Title: GUSB (Beta-glucuronidase) in Sus scrofa [Q4FAT7]

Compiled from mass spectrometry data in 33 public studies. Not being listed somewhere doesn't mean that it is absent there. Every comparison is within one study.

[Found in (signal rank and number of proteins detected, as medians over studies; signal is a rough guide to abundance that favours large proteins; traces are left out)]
- ileal contents; no. 46 of 270 (1 study)
- fermented sausage (Sus scrofa with Lactococcus lactis); no. 160 of 1900 (1 study)
- monocyte-derived macrophages; no. 74 of 170 (1 study)
- monocyte-derived macrophages (Sus scrofa with Suid alphaherpesvirus 1); no. 120 of 200 (1 study)
- peripheral blood mononuclear cells; no. 470 of 2800 (1 study)
- monocyte-derived macrophages (Sus scrofa with African swine fever virus); no. 180 of 270 (1 study)
- airway leukocytes; no. 540 of 2400 (1 study)
- pancreatic ductal organoids; no. 1000 of 8300 (1 study)
- endometrium; no. 850 of 5100 (1 study)
- liver; no. 750 of 3700 (2 studies, 680 to 820)
- anterior pituitary cells; no. 1100 of 6400 (1 study)
- kidney; no. 850 of 3300 (1 study)
- jejunum; no. 910 of 3500 (1 study)
- liver; no. 630 of 1500 (1 study)
- IPEC-J2 cells; no. 850 of 2000 (1 study)
- lung; no. 1300 of 4200 (2 studies, 1100 to 1400)
- pancreas; no. 1600 of 6500 (2 studies, 420 to 2700)
- granulosa cells; no. 1300 of 4300 (1 study)
- stomach pylorus; no. 1200 of 3000 (1 study)
- pituitary gland; no. 1800 of 6400 (1 study)
- cecum; no. 1400 of 3500 (1 study)
- glomerulus; no. 890 of 1400 (1 study)
- lung; no. 1700 of 4600 (1 study)
- duodenum; no. 1500 of 3500 (1 study)
- distal colon; no. 1500 of 3200 (1 study)
- stomach fundus; no. 1300 of 2400 (1 study)
- lung lower lobe; no. 1500 of 3200 (1 study)
- breast; no. 1300 of 2200 (1 study)
- ileum; no. 1600 of 3300 (1 study)
- adenohypophysis; no. 1500 of 2600 (1 study)
- lung upper lobe; no. 1600 of 2900 (1 study)
- skeletal muscle; no. 1600 of 2600 (2 studies, 1300 to 1800)
- artery; no. 1500 of 2100 (1 study)
- muscle satellite cells; no. 1800 of 2700 (1 study)
- WSL cells; no. 2000 of 3300 (2 studies, 1900 to 2200)
- right atrium; no. 2700 of 5200 (1 study)
- right ventricle; no. 2700 of 5000 (1 study)
- left atrium; no. 2900 of 5200 (1 study)
- left ventricle; no. 2900 of 5000 (1 study)
- cerebral cortex; no. 3100 of 4600 (1 study)
- longissimus dorsi muscle; no. 3400 of 5100 (1 study)

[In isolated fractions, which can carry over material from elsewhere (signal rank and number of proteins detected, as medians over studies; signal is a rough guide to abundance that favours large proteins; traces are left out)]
- liver, cytosol; no. 310 of 1300 (1 study)
- liver, microsomes; no. 450 of 1600 (1 study)

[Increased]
- skeletal muscle (tibialis cranialis) of 3.5-month-old pigs; Duchenne muscular dystrophy model (DMD exon 52 deletion) vs wild type: 2.6x (n=3)

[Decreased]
- monocyte-derived macrophages differentiated in culture from blood of domestic pigs; African swine fever virus infection (24 h) vs mock infection: 2.2x (n=3)